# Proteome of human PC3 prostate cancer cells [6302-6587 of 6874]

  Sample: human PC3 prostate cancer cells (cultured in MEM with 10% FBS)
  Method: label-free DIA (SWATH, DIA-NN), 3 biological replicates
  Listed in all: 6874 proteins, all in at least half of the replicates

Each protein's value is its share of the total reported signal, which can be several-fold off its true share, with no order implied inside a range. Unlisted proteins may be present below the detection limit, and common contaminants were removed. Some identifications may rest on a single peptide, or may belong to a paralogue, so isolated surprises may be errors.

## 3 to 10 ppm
  ABCC5
  ADAT3
  ADCK5
  ADRB2
  AFF4
  AGFG2
  AHDC1
  ALKBH3
  ANGEL2
  ANKIB1
  ANKRD27
  ANO8
  AP1AR
  AP4B1
  APBB2
  APOBEC3B
  ARG1
  ARHGAP28
  ARHGDIB
  ARID5B
  ARL15
  ARSK
  ASB3
  ATF7IP
  ATG14
  ATG4C
  ATP11B
  ATP8B1
  ATR
  AUH
  AZI2
  BLOC1S1
  BORCS7
  BRD7
  BRF1
  BTN2A1
  CAB39L
  CAMK1D
  CAMSAP1
  CARNMT1
  CCDC186
  CCDC91
  CDC37L1
  CDC40
  CDC42BPG
  CDC42SE2
  CDK5RAP2
  CDKN1C
  CDKN2A
  CDYL
  CEP250
  CGAS
  CHDH
  CHIC2
  CHTF18
  CHTF8
  CLCN2
  CNNM4
  CORO1A
  COX7B
  CRTC2
  CRYAB
  CSAD
  CTIF
  CYRIA
  CYTH3
  DAAM1
  DHX34
  DICER1
  DNA2
  DROSHA
  DUS1L
  DYNC2I2
  EEF1AKMT2
  ELP4
  EPHA3
  EXTL2
  F8A1
  FAM111A
  FAM169A
  FASTKD1
  FASTKD3
  FCF1
  FHIP1A
  FHIP2B
  FHIT
  FRA10AC1
  GAN
  GINS2
  GPATCH1
  GPX4
  GRHL2
  GTPBP6
  HDAC8
  HERPUD2
  HIRA
  HMG20A
  HMOX1
  HPS5
  HPSE
  IFI30
  IFRD1
  IFT122
  IL6ST
  INTS15
  ITM2B
  ITPKC
  ITPRIP
  JMY
  KBTBD11
  KBTBD7
  KDM6A
  KIDINS220
  KIF5C
  KNOP1
  LATS1
  LCMT2
  LENG1
  LENG8
  LIMD2
  LIPT1
  LMBRD2
  LPAR2
  LPGAT1
  MACO1
  MAF1
  MAFF
  MAP1LC3A
  MB
  MBLAC1
  MCUB
  METTL15
  MFGE8
  MGA
  MIER1
  MIS12
  MKNK1
  MMS22L
  MPP7
  MREG
  MRTFA
  MTERF1
  MTHFSD
  MTMR10
  MTSS2
  MYL1/MYL3
  NAALADL2
  NAF1
  NAPB
  NAV1
  NBEAL1
  NCAPH2
  NCOA7
  NDOR1
  NFAT5
  NFKBIE
  NFXL1
  NPRL3
  NRDE2
  NUDT4B
  NXT1
  OMA1
  OSBP2
  OSCP1
  OXNAD1
  PACC1
  PAK6
  PARP16
  PATZ1
  PAXIP1
  PCLAF
  PDE5A
  PDLIM2
  PERP
  PET100
  PEX13
  PEX26
  PHETA1
  PHF14
  PHLDA3
  PICK1
  PIGM
  PLEKHA8
  POLR3K
  PPIL2
  PRKG1
  PRMT7
  PROSER2
  PRSS8
  PTK2B
  PTP4A2
  PTX3
  RAB28
  RAB3IP
  RAD51C
  RBFA
  RBM47
  RELB
  RELN
  RHOC
  RMDN2
  RMI2
  RNF2
  RP9
  RPAP2
  RRN3
  RSF1
  SAMD4A
  SAP30L
  SAT2
  SBF2
  SECISBP2L
  SENP1
  SERPINB2
  SETDB1
  SETMAR
  SGO2
  SGTB
  SH3PXD2A
  SHROOM2
  SIK3
  SIRT6
  SLC12A6
  SLC16A7
  SLC19A1
  SLC20A2
  SLC26A2
  SLC5A6
  SLU7
  SMAD5
  SMARCAD1
  SPDEF
  SPINDOC
  STARD13
  STS
  TAF1
  TAF12
  TAF8
  TBC1D1
  TBC1D2
  TFDP1
  TFPI
  TIMM17A
  TIMM9
  TJP3
  TLE1
  TLR3
  TMEM102
  TMEM161B
  TMEM17
  TMEM186
  TMEM208
  TMEM30B
  TNFAIP2
  TPCN1
  TRIB1
  TRMT13
  TTC12
  TTC21B
  TTC38
  TUSC1
  TXN2
  TXNIP
  UBE2J1
  UGT8
  UIMC1
  USP32
  USP40
  VRK2
  WAC
  WBP4
  WDFY3
  WDR59
  WRAP73
  WWP2
  ZBTB11
  ZBTB21
  ZC3H18
  ZDHHC21
  ZHX3
  ZNF143
  ZNF511
  ZNF512B
  ZNF629
  ZNF768
  ZNF813/ZNF525